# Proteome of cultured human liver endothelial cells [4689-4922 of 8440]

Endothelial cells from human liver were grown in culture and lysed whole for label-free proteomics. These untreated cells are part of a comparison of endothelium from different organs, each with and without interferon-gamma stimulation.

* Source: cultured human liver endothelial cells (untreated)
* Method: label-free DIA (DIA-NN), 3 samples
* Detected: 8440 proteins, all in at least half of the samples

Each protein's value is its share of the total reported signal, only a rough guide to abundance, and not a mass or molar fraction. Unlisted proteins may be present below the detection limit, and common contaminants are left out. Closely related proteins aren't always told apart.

rank	symbol	protein name	amount (ppm)	found in
4689	TMEM230	Transmembrane protein 230	13	3/3
4690	MTIF2	Translation initiation factor IF-2, mitochondrial	13	3/3
4691	DNAJB12	DnaJ homolog subfamily B member 12	13	3/3
4692	VCAM1	Vascular cell adhesion protein 1	13	3/3
4693	SCD5	Stearoyl-CoA desaturase 5	13	3/3
4694	STX2	Syntaxin-2	13	3/3
4695	MAP4K2	Mitogen-activated protein kinase kinase kinase kinase 2	13	3/3
4696	LIMD1	LIM domain-containing protein 1	13	3/3
4697	EMCN	Endomucin	13	3/3
4698	TRMT5	tRNA (guanine(37)-N(1))-methyltransferase	13	3/3
4699	NAGPA	N-acetylglucosamine-1-phosphodiester alpha-N-acetylglucosaminidase	13	3/3
4700	HIF1AN	Hypoxia-inducible factor 1-alpha inhibitor	13	3/3
4701	REEP3	Receptor expression-enhancing protein 3	13	3/3
4702	PSMG3	Proteasome assembly chaperone 3	13	3/3
4703	BST2	Bone marrow stromal antigen 2	13	3/3
4704	SMARCA1	SWI/SNF-related matrix-associated actin-dependent regulator of chromatin subfamily A member 1	13	3/3
4705	ALG6	Dolichyl pyrophosphate Man9GlcNAc2 alpha-1,3-glucosyltransferase	13	3/3
4706	ACADS	Short-chain specific acyl-CoA dehydrogenase, mitochondrial	13	3/3
4707	MEAF6	Chromatin modification-related protein MEAF6	13	3/3
4708	BTAF1	TATA-binding protein-associated factor 172	13	3/3
4709	HSF1	Heat shock factor protein 1	13	3/3
4710	ISY1	Pre-mRNA-splicing factor ISY1 homolog	13	3/3
4711	NGLY1	Peptide-N(4)-(N-acetyl-beta-glucosaminyl)asparagine amidase	13	3/3
4712	LYRM2	LYR motif-containing protein 2	13	3/3
4713	C19orf47	Uncharacterized protein C19orf47	13	3/3
4714	TECPR1	Tectonin beta-propeller repeat-containing protein 1	12	3/3
4715	GEMIN4	Gem-associated protein 4	12	3/3
4716	DYRK1A	Dual specificity tyrosine-phosphorylation-regulated kinase 1A	12	3/3
4717	ABCB6	ATP-binding cassette sub-family B member 6	12	3/3
4718	YJU2	Splicing factor YJU2	12	3/3
4719	GK	Glycerol kinase	12	3/3
4720	POP4	Ribonuclease P protein subunit p29	12	3/3
4721	GATAD2B	Transcriptional repressor p66-beta	12	3/3
4722	USP32	Ubiquitin carboxyl-terminal hydrolase 32	12	3/3
4723	CDC40	Pre-mRNA-processing factor 17	12	3/3
4724	FAR1	Fatty acyl-CoA reductase 1	12	3/3
4725	PRKACB	cAMP-dependent protein kinase catalytic subunit beta	12	3/3
4726	CDK7	Cyclin-dependent kinase 7	12	3/3
4727	CCDC9B	Coiled-coil domain-containing protein 9B	12	3/3
4728	ATP8A1	Phospholipid-transporting ATPase IA	12	3/3
4729	ZC3H11A	Zinc finger CCCH domain-containing protein 11A	12	3/3
4730	PEAK1	Inactive tyrosine-protein kinase PEAK1	12	3/3
4731	AHR	Aryl hydrocarbon receptor	12	3/3
4732	TACSTD2	Tumor-associated calcium signal transducer 2	12	3/3
4733	B3GNT2	N-acetyllactosaminide beta-1,3-N-acetylglucosaminyltransferase 2	12	3/3
4734	USP19	Ubiquitin carboxyl-terminal hydrolase 19	12	3/3
4735	LRP1	Prolow-density lipoprotein receptor-related protein 1	12	3/3
4736	UBASH3B	Ubiquitin-associated and SH3 domain-containing protein B	12	3/3
4737	WDR3	WD repeat-containing protein 3	12	3/3
4738	TYK2	Non-receptor tyrosine-protein kinase TYK2	12	3/3
4739	NADK2	NAD kinase 2, mitochondrial	12	3/3
4740	PTGR3	Prostaglandin reductase 3	12	3/3
4741	COL13A1	Collagen alpha-1(XIII) chain	12	3/3
4742	TMED8	Protein TMED8	12	3/3
4743	DNAJC5	DnaJ homolog subfamily C member 5	12	3/3
4744	NARS2	Asparaginyl-tRNA synthetase	12	3/3
4745	FAT4	Protocadherin Fat 4	12	3/3
4746	GASK1B	Golgi-associated kinase 1B	12	3/3
4747	EXOSC2	Exosome complex component RRP4	12	3/3
4748	CTBS	Di-N-acetylchitobiase	12	3/3
4749	CD36	Platelet glycoprotein 4	12	3/3
4750	NLE1	Notchless protein homolog 1	12	3/3
4751	SCAF1	Splicing factor, arginine/serine-rich 19	12	3/3
4752	HABP4	Intracellular hyaluronan-binding protein 4	12	3/3
4753	CAMKK2	Calcium/calmodulin-dependent protein kinase kinase 2	12	3/3
4754	GGNBP2	Gametogenetin-binding protein 2	12	3/3
4755	NISCH	Nischarin	12	3/3
4756	LAMP3	Lysosome-associated membrane glycoprotein 3	12	2/3
4757	RNASEH2C	Ribonuclease H2 subunit C	12	3/3
4758	RABEPK	Rab9 effector protein with kelch motifs	12	3/3
4759	CROT	Peroxisomal carnitine O-octanoyltransferase	12	3/3
4760	MACO1	Macoilin	12	3/3
4761	ZC3H18	Zinc finger CCCH domain-containing protein 18	12	3/3
4762	LACTB2	Endoribonuclease LACTB2	12	3/3
4763	POM121C/POM121	Nuclear envelope pore membrane protein POM 121C	12	3/3
4764	TBC1D2B	TBC1 domain family member 2B	12	3/3
4765	MSRB2	Methionine-R-sulfoxide reductase B2, mitochondrial	12	3/3
4766	HSD17B7	3-keto-steroid reductase/17-beta-hydroxysteroid dehydrogenase 7	12	3/3
4767	GTF2E2	Transcription initiation factor IIE subunit beta	12	3/3
4768	OTUD4	OTU domain-containing protein 4	12	3/3
4769	VPS37B	Vacuolar protein sorting-associated protein 37B	12	3/3
4770	ALG12	Dol-P-Man:Man(7)GlcNAc(2)-PP-Dol alpha-1,6-mannosyltransferase	12	3/3
4771	MRPS21	Small ribosomal subunit protein bS21m	12	3/3
4772	DNTTIP2	Deoxynucleotidyltransferase terminal-interacting protein 2	12	3/3
4773	SDSL	Serine dehydratase-like	12	3/3
4774	CXorf38	Uncharacterized protein CXorf38	12	3/3
4775	MBNL2	Muscleblind-like protein 2	12	3/3
4776	AKAP13	A-kinase anchor protein 13	12	3/3
4777	NCAPG	Condensin complex subunit 3	12	3/3
4778	TRAPPC11	Trafficking protein particle complex subunit 11	12	3/3
4779	TSPAN3	Tetraspanin-3	12	3/3
4780	TMEM63B	Mechanosensitive cation channel TMEM63B	12	3/3
4781	NFATC1	Nuclear factor of activated T-cells, cytoplasmic 1	12	3/3
4782	FOXK2	Forkhead box protein K2	12	3/3
4783	POP7	Ribonuclease P protein subunit p20	12	3/3
4784	EIF1AD	Probable RNA-binding protein EIF1AD	12	3/3
4785	SPG7	Mitochondrial inner membrane m-AAA protease component paraplegin	12	3/3
4786	CCDC71L	Coiled-coil domain-containing protein 71L	12	3/3
4787	CDC34	Ubiquitin-conjugating enzyme E2 R1	12	3/3
4788	ARMCX2	Armadillo repeat-containing X-linked protein 2	12	3/3
4789	FAM210A	Protein FAM210A	12	3/3
4790	SS18	Protein SSXT	12	3/3
4791	CNTNAP3	Contactin-associated protein-like 3	12	3/3
4792	KIAA1191	Putative monooxygenase p33MONOX	12	3/3
4793	EIF2AK3	Eukaryotic translation initiation factor 2-alpha kinase 3	12	3/3
4794	HMBS	Porphobilinogen deaminase	12	3/3
4795	CNOT6L	CCR4-NOT transcription complex subunit 6-like	12	3/3
4796	SEPTIN4	Septin-4	12	2/3
4797	UNC119B	Protein unc-119 homolog B	12	3/3
4798	AP4M1	AP-4 complex subunit mu-1	12	3/3
4799	DHODH	Dihydroorotate dehydrogenase (quinone), mitochondrial	12	3/3
4800	CASP8	Caspase-8	12	3/3
4801	VPS37C	Vacuolar protein sorting-associated protein 37C	12	3/3
4802	RBM33	RNA-binding protein 33	12	3/3
4803	LONP2	Lon protease homolog 2, peroxisomal	12	3/3
4804	PDGFA	Platelet-derived growth factor subunit A	12	3/3
4805	FAM118B	Protein FAM118B	12	3/3
4806	HDAC6	Protein deacetylase HDAC6	12	3/3
4807	L3MBTL3	Lethal(3)malignant brain tumor-like protein 3	12	3/3
4808	UBR1	E3 ubiquitin-protein ligase UBR1	12	3/3
4809	RELL1	RELT-like protein 1	12	3/3
4810	UHRF1	E3 ubiquitin-protein ligase UHRF1	12	3/3
4811	PIK3CA	Phosphatidylinositol 4,5-bisphosphate 3-kinase catalytic subunit alpha isoform	12	3/3
4812	OSBPL5	Oxysterol-binding protein-related protein 5	12	3/3
4813	TTC9C	Tetratricopeptide repeat protein 9C	12	3/3
4814	CCPG1	Cell cycle progression protein 1	12	3/3
4815	UFSP2	Ufm1-specific protease 2	12	3/3
4816	RAB27B/RAB27A	Ras-related protein Rab-27B	12	3/3
4817	GRAMD1A	Protein Aster-A	12	3/3
4818	MYO5C	Unconventional myosin-Vc	12	3/3
4819	HPS6	BLOC-2 complex member HPS6	12	3/3
4820	ZMAT2	Zinc finger matrin-type protein 2	12	3/3
4821	USP13	Ubiquitin carboxyl-terminal hydrolase 13	12	3/3
4822	TRMT1L	tRNA (guanine(27)-N(2))-dimethyltransferase	12	3/3
4823	TRAPPC12	Trafficking protein particle complex subunit 12	12	3/3
4824	ANAPC1	Anaphase-promoting complex subunit 1	12	3/3
4825	VPS52	Vacuolar protein sorting-associated protein 52 homolog	12	3/3
4826	DTNBP1	Dysbindin	12	3/3
4827	PPIAL4C/PPIAL4G	Peptidyl-prolyl cis-trans isomerase A-like 4C	12	3/3
4828	FN3K	Fructosamine-3-kinase	12	3/3
4829	EXTL2	Exostosin-like 2	12	3/3
4830	PATL1	Protein PAT1 homolog 1	12	3/3
4831	IMPACT	Protein IMPACT	12	3/3
4832	MCL1	Induced myeloid leukemia cell differentiation protein Mcl-1	12	3/3
4833	PNPLA2	Patatin-like phospholipase domain-containing protein 2	12	3/3
4834	DHX57	Putative ATP-dependent RNA helicase DHX57	12	3/3
4835	DNMT1	DNA (cytosine-5)-methyltransferase 1	12	3/3
4836	TPBG	Trophoblast glycoprotein	12	3/3
4837	MPHOSPH6	M-phase phosphoprotein 6	12	3/3
4838	MED30	Mediator of RNA polymerase II transcription subunit 30	12	3/3
4839	ADAMTSL1	ADAMTS-like protein 1	12	3/3
4840	STX18	Syntaxin-18	12	3/3
4841	MED17	Mediator of RNA polymerase II transcription subunit 17	12	3/3
4842	PPP2R2D	Serine/threonine-protein phosphatase 2A 55 kDa regulatory subunit B delta isoform	12	3/3
4843	DERL2	Derlin-2	12	3/3
4844	LMO7	LIM domain only protein 7	12	3/3
4845	SNUPN	Snurportin-1	12	3/3
4846	PACSIN3	Protein kinase C and casein kinase substrate in neurons protein 3	12	3/3
4847	C6orf120	UPF0669 protein C6orf120	12	3/3
4848	OXSM	3-oxoacyl-[acyl-carrier-protein] synthase, mitochondrial	12	3/3
4849	MSH3	DNA mismatch repair protein Msh3	12	3/3
4850	BECN1	Beclin-1	12	3/3
4851	MAPK12	Mitogen-activated protein kinase 12	12	3/3
4852	KATNAL1	Katanin p60 ATPase-containing subunit A-like 1	12	3/3
4853	MTSS1	Protein MTSS 1	12	3/3
4854	ATF7IP	Activating transcription factor 7-interacting protein 1	12	3/3
4855	DHX40	Probable ATP-dependent RNA helicase DHX40	12	3/3
4856	BCKDK	Branched-chain alpha-ketoacid dehydrogenase kinase	12	3/3
4857	WDR74	WD repeat-containing protein 74	12	3/3
4858	RIN3	Ras and Rab interactor 3	12	3/3
4859	MLX	Max-like protein X	12	3/3
4860	FRMD6	FERM domain-containing protein 6	12	3/3
4861	TANGO2	Transport and Golgi organization protein 2 homolog	12	3/3
4862	POTEJ	POTE ankyrin domain family member J	12	3/3
4863	DMTN	Dematin	12	3/3
4864	MIF4GD	MIF4G domain-containing protein	12	3/3
4865	BRI3BP	BRI3-binding protein	12	3/3
4866	FDX1	Adrenodoxin, mitochondrial	12	3/3
4867	BAG4	BAG family molecular chaperone regulator 4	12	3/3
4868	CORO1A	Coronin-1A	12	3/3
4869	KSR1	Kinase suppressor of Ras 1	12	3/3
4870	SMARCA2	SWI/SNF-related matrix-associated actin-dependent regulator of chromatin subfamily A member 2	11	3/3
4871	KLHL25	Kelch-like protein 25	11	3/3
4872	CWC15	Spliceosome-associated protein CWC15 homolog	11	3/3
4873	SLC39A14	Metal cation symporter ZIP14	11	3/3
4874	SPATS2	Spermatogenesis-associated serine-rich protein 2	11	3/3
4875	AP3M2	AP-3 complex subunit mu-2	11	3/3
4876	CADM4	Cell adhesion molecule 4	11	3/3
4877	TNS2	Tensin-2	11	3/3
4878	TRIM24	Transcription intermediary factor 1-alpha	11	3/3
4879	LAGE3	EKC/KEOPS complex subunit LAGE3	11	3/3
4880	DHRS7B	Dehydrogenase/reductase SDR family member 7B	11	3/3
4881	DDX20	Probable ATP-dependent RNA helicase DDX20	11	3/3
4882	SPOUT1	28S rRNA (uridine-N(3))-methyltransferase	11	3/3
4883	DLC1	Rho GTPase-activating protein 7	11	3/3
4884	PPIL2	RING-type E3 ubiquitin-protein ligase PPIL2	11	3/3
4885	STARD5	StAR-related lipid transfer protein 5	11	3/3
4886	STON1	Stonin-1	11	3/3
4887	CSNK1G1	Casein kinase I isoform gamma-1	11	3/3
4888	ATG9A	Autophagy-related protein 9A	11	3/3
4889	CHD3	Chromodomain-helicase-DNA-binding protein 3	11	3/3
4890	TMEM259	Membralin	11	3/3
4891	GBA2	Non-lysosomal glucosylceramidase	11	3/3
4892	MANBA	Beta-mannosidase	11	3/3
4893	EPB41L5	Band 4.1-like protein 5	11	3/3
4894	ELP5	Elongator complex protein 5	11	3/3
4895	RCOR3	REST corepressor 3	11	3/3
4896	SQLE	Squalene monooxygenase	11	3/3
4897	WDR4	tRNA (guanine-N(7)-)-methyltransferase non-catalytic subunit WDR4	11	3/3
4898	SLC15A4	Solute carrier family 15 member 4	11	3/3
4899	TOE1	Target of EGR1 protein 1	11	3/3
4900	ATG101	Autophagy-related protein 101	11	3/3
4901	MED24	Mediator of RNA polymerase II transcription subunit 24	11	3/3
4902	THOC7	THO complex subunit 7	11	3/3
4903	EP400	E1A-binding protein p400	11	3/3
4904	TRAPPC2/TRAPPC2B	Trafficking protein particle complex subunit 2	11	3/3
4905	SFXN2	Sideroflexin-2	11	3/3
4906	CWC27	Spliceosome-associated protein CWC27 homolog	11	3/3
4907	MED23	Mediator of RNA polymerase II transcription subunit 23	11	3/3
4908	OGFOD1	Prolyl 3-hydroxylase OGFOD1	11	3/3
4909	DIPK1B	Divergent protein kinase domain 1B	11	3/3
4910	MLLT11	Protein AF1q	11	3/3
4911	KHDRBS3	KH domain-containing, RNA-binding, signal transduction-associated protein 3	11	3/3
4912	EDN1	Endothelin-1	11	3/3
4913	MRPL48	Large ribosomal subunit protein mL48	11	3/3
4914	SPATA20	Spermatogenesis-associated protein 20	11	3/3
4915	PLEKHM1	Pleckstrin homology domain-containing family M member 1	11	3/3
4916	KIFAP3	Kinesin-associated protein 3	11	3/3
4917	PIP4P2	Type 2 phosphatidylinositol 4,5-bisphosphate 4-phosphatase	11	3/3
4918	CARD6	Caspase recruitment domain-containing protein 6	11	3/3
4919	PAK1IP1	p21-activated protein kinase-interacting protein 1	11	3/3
4920	LIMD2	LIM domain-containing protein 2	11	3/3
4921	LYRM7	Complex III assembly factor LYRM7	11	3/3
4922	BRD3	Bromodomain-containing protein 3	11	3/3